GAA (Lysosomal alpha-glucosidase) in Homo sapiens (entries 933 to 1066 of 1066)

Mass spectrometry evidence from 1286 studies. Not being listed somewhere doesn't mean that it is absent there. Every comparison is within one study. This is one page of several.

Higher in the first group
* human SH-SY5Y neuroblastoma cells; differentiated vs undifferentiated, wild type: 1.8x (n=3)
* human SH-SY5Y neuroblastoma cells; FT671 vs DMSO, undifferentiated: 1.5x (n=3)
* human SH-SY5Y neuroblastoma cells; retinoic acid in 10% FBS for 6 days vs undifferentiated: 2x (n=3)
* human SH-SY5Y neuroblastoma cells; retinoic acid then retinoic acid plus TPA in 10% FBS for 6 days vs undifferentiated: 1.9x (n=3)
* human SH-SY5Y neuroblastoma cells; retinoic acid in 3% FBS for 6 days vs undifferentiated: 1.5x (n=3)
* human SH-SY5Y neuroblastoma cells; retinoic acid then retinoic acid plus TPA in 3% FBS for 6 days vs undifferentiated: 1.8x (n=3)
* human SH-SY5Y neuroblastoma cells; differentiation for 10 days vs undifferentiated, wild type: 3.6x (n=3)
* human SK-HEP-1 hepatocellular carcinoma cells; 3D culture vs 2D culture: 1.8x (n=4)
* skin tape strips from adults with moderate-to-severe atopic dermatitis, abrocitinib arm; abrocitinib 4 weeks vs before treatment, lesional skin: 2.7x (n=11)
* human pluripotent stem cells differentiating into cerebral organoids; 8 days vs 0 min of differentiation: 1.4x (n=4)
* human SU-DHL-6 diffuse large B cell lymphoma cells; EZH2 inhibitor vs DMSO: 1.7x (n=4)
* human SU-DHL-6 diffuse large B cell lymphoma cells; DOT1L inhibitor plus EZH2 inhibitor vs DMSO: 1.7x (n=4)
* human SW1222 colorectal cancer cells; hypoxia vs normoxia, both at pH 7.4: 1.8x (n=3)
* human SW620 colorectal adenocarcinoma cells vs human SW480 colorectal adenocarcinoma cells; SW620 vs SW480 cells: 1.6x (n=3)
* post-mortem middle temporal lobe grey matter from human donors; early-onset Alzheimer's disease vs age-matched cognitively unimpaired younger controls: 1.9x (n=11)
* formalin-fixed paraffin-embedded testis biopsies from men with azoospermia; Sertoli cell only syndrome vs obstructive azoospermia with normal spermatogenesis: 1.7x (n=9)
* PMA-differentiated human THP-1 macrophages vs human THP-1 cells; PMA-differentiated M0 macrophages vs undifferentiated THP-1 monocytes: 3.4x (n=3)
* human naive pluripotent stem cells differentiated in 2D culture toward trophectoderm; 2% DMSO vs N2B27 medium without DMSO: 1.9x
* human U251 glioblastoma cells under continuous temozolomide treatment; temozolomide for 13 days vs untreated: 2x (n=5)
* culture supernatant of human U937 cells; TNF plus Smac mimetic plus IDN-6556 (3 h) vs untreated: 3.3x (n=4)
* human WaGa Merkel cell carcinoma cells; TA shRNA knockdown vs no knockdown, both with doxycycline for 9 days: 1.9x (n=3)
* human WaGa Merkel cell carcinoma cells; TA shRNA knockdown vs wild type (10 days): 1.5x (n=3)
* human WI-38 fibroblast cells; aging vs control: 3.8x

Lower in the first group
* human A375 melanoma cells; BRAF inhibitor-resistant vs sensitive A375 cells: 2x (n=3)
* human A375 melanoma cells; CR-1-31-B (10 nM, 36 h) vs DMSO: 1.6x (n=4)
* primary B cells isolated from human peripheral blood and cultured; EBV infection (2 days) vs uninfected: 1.8x (n=3)
* primary B cells isolated from human peripheral blood and cultured; EBV infection (4 days) vs uninfected: 1.8x (n=3)
* primary B cells isolated from human peripheral blood and cultured; EBV infection (7 days) vs uninfected: 1.8x (n=3)
* primary B cells isolated from human peripheral blood and cultured; EBV infection (14 days) vs uninfected: 1.5x (n=3)
* human bone marrow-derived mesenchymal stromal cells expanded in culture; adipogenic differentiation (14 days) vs undifferentiated: 1.7x (n=5)
* primary human brain microvascular endothelial cells grown in culture; 50 µM morphine (24 h) vs untreated: 1.7x (n=3)
* primary human brain microvascular endothelial cells grown in culture; 100 µM morphine (24 h) vs untreated: 1.6x (n=3)
* primary normal human bronchial epithelial cells (NHBE) grown in culture; SARS-CoV-2 infection vs mock, both vehicle-treated: 1.5x (n=6)
* human C3A hepatocellular carcinoma cells; 3D culture vs 2D culture: 2.1x (n=3)
* colon tissue from colorectal cancer patients; colorectal cancer tumor vs adjacent normal tissue: 1.8x (n=45)
* primary human coronary artery endothelial cells cultured for 7 days; 1% O2 vs 20% O2 for 7 days: 2.4x (n=5)
* human CRL-1620 brain cancer cells; Plasmax vs DMEM culture medium: 2.3x (n=3)
* cultured human cancer cells carrying mutant p53 R273H; p53 and p62 double knockdown vs control shRNA: 1.6x (n=2)
* adipocytes differentiated in culture from stromal vascular fraction cells of human subcutaneous adipose tissue; rosiglitazone vs solvent control: 1.6x (n=7)
* microdissected parenchymal regions of pancreas from pancreatic ductal adenocarcinoma patients; neoplastic parenchyma vs histologically healthy acinar parenchyma: 2.7x (n=9)
* laser-microdissected epithelial cells from human fallopian tube lesions and high-grade serous carcinoma; STIL vs FOXJ1-negative epithelium: 2x (n=8)
* human HAP1 cells; IFNα2a vs untreated, in USP18 knockout: quantified only in KO (n=3)
* human HCT116 colorectal cancer cells; BRG1 knockout after 8 months vs early time point: 1.7x (n=2)
* human FreeStyle 293-F (HEK293) suspension cells; AAV5 triple transfection (72 h) vs mock transfection: 1.9x (n=3)
* human HEK293T cells; MG132 vs DMSO in complete medium: 1.7x (n=4)
* lysosomes purified from human HEK293T cells; LYSET knockout vs wild type: 2.3x (n=3)
* human HMC3 microglial cells; Torin2 (24 h) vs DMSO: 2.2x (n=3)
* human induced pluripotent stem cells 201B7 vs human dermal fibroblasts HDF1388 in culture; iPSC 201B7 vs parental dermal fibroblasts: 3.5x (n=3)
* laser-microdissected inner epidermis (excluding stratum corneum) of human skin biopsies; lesional vs non-lesional skin of psoriasis patients: 1.6x (n=8)
* laser-microdissected inner epidermis (excluding stratum corneum) of human skin biopsies; lesional psoriasis skin vs healthy control skin: 1.6x (n=8)
* lysosomes isolated by Lyso-IP from human K562 CRISPRi cells (total lysosomal extract); ATP6V1E1 knockdown vs non-targeting control: 2.7x (n=3)
* early-stage non-small cell lung cancer tumours; large cell neuroendocrine carcinoma vs adenocarcinoma: 1.4x (n=10)
* mitochondria isolated from human MCF-7 cells; ruxolitinib vs untreated, both in hypoxia (1% O2): 1.9x
* human MCF7 breast cancer cells; long-term estrogen-deprived (LTED) vs parental, both serum-starved and unstimulated: 1.6x (n=3)
* human MDA-MB-231BR breast cancer cells; Plasmax vs DMEM culture medium: quantified only in DMEM (n=3)
* monocyte-derived myeloid cells from healthy human blood donors; CAF-induced MDSC vs immature dendritic cells: 1.5x (n=3)
* pancreatic cells differentiated in vitro from human embryonic stem cell line HUES8; day 59 duct-like organoids vs day 13 pancreatic progenitors: 1.9x (n=3)
* human PC-3 prostate cancer cells; long-term zinc treatment vs untreated: 1.7x (n=3)
* laser-microdissected cells from formalin-fixed prostate tissue of a patient with signet ring cell carcinoma; signet ring carcinoma cells vs non-cancerous epithelial cells: 3.2x (n=3)
* human induced pluripotent stem cell-derived retinal pigment epithelium monolayers; 48 h after enzymatic dissociation vs undissociated monolayer: 1.5x (n=3)
* human RPE1 cells arrested in G1 with palbociclib; palbociclib alone (enlarged) vs palbociclib plus Torin1 for 6 days: 1.6x (n=3)
* human RPE1 cells arrested in G1 with palbociclib; enlarged cells vs contact-inhibited cells, both in palbociclib for 6 days: 3.5x (n=3)
* full-thickness skin biopsies from leg wounds of healthy older adults; 2 days after wounding vs 1 day after wounding: 1.4x (n=14)
* full-thickness skin biopsies from leg wounds of healthy older adults; 7 days after wounding vs 1 day after wounding: 1.5x (n=14)
* human SKOV3-IP1 ovarian cancer cells; 500 nM decitabine vs untreated: 1.6x (n=3)
* sonicate fluid from arthroplasty components removed at revision surgery from people; periprosthetic joint infection vs non-infectious arthroplasty failure: 5.8x (n=24)
* human SUM159 breast cancer cells; MZ1-resistant vs parental: 2.2x (n=4)
* culture supernatant of human THP-1 cells; TNF plus cycloheximide (24 h) vs before treatment: 1.8x (n=4)
* human thymus tissue; type B3 thymoma vs type A thymoma: 2.8x (n=5)
* human U-2 OS osteosarcoma cells; CPSF6 knockdown vs non-silencing control, both at 37 °C: 1.8x (n=4)
* human U-2 OS osteosarcoma cells; CPSF6 knockdown vs non-silencing control, both at 32 °C: 1.7x (n=4)
* human U-2 OS osteosarcoma cells; CPSF6 knockdown vs non-silencing control, both at 39 °C: 1.8x (n=4)
* human U-2 OS osteosarcoma cells; 32 °C vs 37 °C in non-silencing control cells: 1.6x (n=4)
* human U-2 OS osteosarcoma cells; 32 °C vs 37 °C in CPSF6 knockdown cells: 1.5x (n=4)
* human UM-Chor1 chordoma cells expressing Cas9; TBXT-inhibiting DARPin D4 vs control DARPin E3_5, both with non-targeting sgRNA: 1.6x (n=3)
* human UM-Chor1 chordoma cells expressing Cas9; TBXT-inhibiting DARPin D4 vs control DARPin E3_5, both with IGFBP3 knockout: 1.8x (n=3)
* urine of adult people; CKD stage 3 vs healthy controls: 2.8x (n=6)
* urine of adult people; CKD stage 5 vs healthy controls: 25x (n=6)
* urine of adult people; CKD stage 5 vs CKD stage 1: 19x (n=9)
* urine of people in living kidney transplantation; recipients 4 weeks after transplantation vs donors before transplantation: 1.5x (n=23)

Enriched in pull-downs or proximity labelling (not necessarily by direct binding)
* anti-HA pull-downs from human A549 cells constitutively expressing HA-tagged proteins; HA-calnexin pull-down vs HA tag alone, mock-infected: quantified only in CNX mock (n=4)
* anti-FLAG pull-downs from human CHLA-06 atypical teratoid rhabdoid tumor cells; 3xFLAG-AMBRA1 pull-down vs 3xFLAG alone, both with pevonedistat: 3x (n=5)
* neutravidin pull-downs of clicked probe-labeled proteins from human epithelial cancer cells; x-alk-TA probe with UV vs without UV: 8.9x (n=4)
* lysosome immunoprecipitates (LysoIP, HA-tagged) from patient-derived glioblastoma stem-like cells vs FLAG-tag control immunoprecipitates from patient-derived glioblastoma stem-like cells; HA lysosome IP vs FLAG control IP, both mepazine-treated: 140x (n=4)
* streptavidin pull-downs from human HCT116 cells; PSMB4-tagged pull-down vs untagged wild-type control, not crosslinked: 2.2x (n=3)
* GlcNAz click-chemistry pull-downs from human HEK293T cells; GlcNAz labeling vs no GlcNAz: 4.7x (n=3)
* lysosome immunoprecipitations from human 293T cells expressing tagged TMEM192; TMEM192-3xHA vs TMEM192-2xFLAG IP, in parental cells: 5300x (n=4)
* lysosome immunoprecipitations from human 293T cells expressing tagged TMEM192; TMEM192-3xHA vs TMEM192-2xFLAG IP, in TECPR2 mutant cells: 7200x (n=4)
* streptavidin pull-downs of biotinylated proteins from human HEK293T cells transiently expressing APEX2 fusion proteins; GPER1-APEX2 with estradiol vs APEX2-NES control: 3.4x (n=3)
* anti-myc pull-downs from human HEK293T cells; EMC1-myc (Bpa variants) pull-down vs empty vector control: quantified only in EMC1-myc Bpa (n=4)
* probe-labelled protein enrichments from human HEK293T cells; proN6pA probe (100 µM) vs DMSO: 5.1x (n=4)
* streptavidin pull-downs of newly synthesized extracellular matrix proteins from human NCI-H358 lung carcinoma cell tumoroids; Ac4GalNAz-labelled pull-down vs vehicle (DMSO) pull-down: quantified only in tumoroid Ac4GalNAz (n=4)
* streptavidin pull-downs from patient-derived glioblastoma culture U3047MG; endocytosed biotinylated capture vs control capture, hypoxia: quantified only in Endocytosed hypoxia (n=3)
* primary high-grade serous ovarian cancer cells derived from patient ascites and cultured ex vivo; 3D spheres enriched for cancer stem cells vs adherent 2D culture: 5.6x (n=10)
* streptavidin-type (NeutrAvidin) enrichment of probe-labelled proteins from human SJSA-1 cells; OB-b3 probe vs parent compound OB-b alone: quantified only in probe (n=4)

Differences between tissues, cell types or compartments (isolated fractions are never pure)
* Homo sapiens A549 cells; late vs early endosomes, infected without amphotericin B: 6.2x higher (n=3)
* Homo sapiens; primary adipocytes vs stromal vascular fraction: 1.7x lower (n=7)
* extracellular vesicles isolated by density gradient from postmortem brain tissue of individuals with Alzheimer's disease; density fraction 7 (mitochondria-enriched EVs) vs fraction 4 (endo-lysosomal-enriched EVs): 1.6x lower (n=8)
* Homo sapiens CD4+ T cells; nucleus vs cytosol, resting cells: 2.5x lower (n=3)
* Homo sapiens CD4+ T cells; membrane/organelle fraction vs cytosol, resting cells: 1.7x lower (n=3)
* Homo sapiens cerebrospinal fluid; extracellular vesicles vs input CSF: 3.3x higher (n=2, technical repeats)
* conditioned medium of human DiFi colorectal cancer cells; exomeres vs extracellular vesicle pellet, 2D culture: 2.9x higher (n=3)
* conditioned medium of human DiFi colorectal cancer cells; supermeres vs extracellular vesicle pellet, 2D culture: 2.7x higher (n=3)
* Homo sapiens; embryonic stem cells vs foreskin fibroblasts: 2x lower (n=3)
* laser-capture microdissected formalin-fixed lung tissue from humans; epithelium overlying fibroblastic foci vs IPF alveoli: 1.8x higher (n=11)
* laser-capture microdissected formalin-fixed lung tissue from humans; fibroblastic foci vs IPF alveoli: 1.7x lower (n=12)
* Homo sapiens; foreskin fibroblasts vs H9 embryonic stem cells: 1.3x higher (n=3)
* Homo sapiens foreskin fibroblasts; nuclear vs cytoplasmic fraction, mock-infected: 7x lower (n=3)
* Homo sapiens; immortalized HCMEC/D3 cells vs primary HBMVEC: 2.1x lower (n=3)
* Homo sapiens HEK293F cells; nuclear fraction vs cytoplasmic fraction: quantified only in cytoplasm input (n=4)
* Homo sapiens; hepatic stellate cells vs hepatocytes: 4.4x lower (n=3)
* Homo sapiens; HepG2 cells vs PH5CH hepatocytes: 5.1x higher (n=3)
* Homo sapiens; HLE cells vs PH5CH hepatocytes: 2.4x lower (n=3)
* Homo sapiens; HT-29 cells vs iPSCs: 2.1x lower (n=3)
* Homo sapiens; Huh-7 Lunet hepatoma cells vs HEK293 cells: 1.7x higher (n=4)
* Homo sapiens iPSC-derived cortical neurons; neurites vs somata, wild-type ZNF804A: 1.8x lower (n=5)
* Homo sapiens; KURAMOCHI vs NIHOVCAR3 cells: 1.9x higher (n=6)
* Homo sapiens; liver sinusoidal endothelial cells vs hepatocytes: 11x lower (n=3)
* Homo sapiens; MCF-7 vs HEK293 cells: 2.7x higher (n=3)
* Homo sapiens; monocytes vs CD8+ T cells: 6x higher (n=4)
* serum-free conditioned medium of human MRC5 lung fibroblasts; extracellular vesicle fraction vs soluble factor fraction: 4.2x lower (n=5)
* human neural stem cells; nucleus vs whole cell input: 3.8x lower (n=4)
* human neural stem cells; nucleus vs cytosol: 4.5x lower (n=4)
* Homo sapiens; hSYN1::dTomato+ neurons vs SOX2::EGFP+ progenitors at day 40: 1.4x higher (n=3)
* Homo sapiens; hSYN1::dTomato+ neurons vs SOX2::EGFP+ progenitors at day 60: 1.5x higher (n=3)
* Homo sapiens; hSYN1::dTomato+ neurons vs SOX2::EGFP+ progenitors at day 90: 1.4x higher (n=3)
* Homo sapiens; hSYN1::dTomato+ neurons vs SOX2::EGFP+ progenitors at day 120: 1.3x higher (n=3)
* Homo sapiens; ductal organoids vs exocrine tissue: 4.5x lower (n=2)
* Homo sapiens; stroma vs tumor epithelium: 1.9x higher (n=15)
* Homo sapiens; tumor cell compartment vs stroma compartment, primary tumor: 5.3x higher (n=12)
* Homo sapiens; subacromial bursa vs supraspinatus tendon: 1.4x lower (n=7)
* Homo sapiens; fibroblast-like synoviocytes vs mesenchymal stromal cells: 2.5x higher (n=5)
* Homo sapiens trophectoderm stem cells; extruded nanovesicles vs whole cell lysate: 2.2x lower (n=5)
* Homo sapiens; whole adipose tissue vs stromal vascular fraction: 1.6x lower (n=7)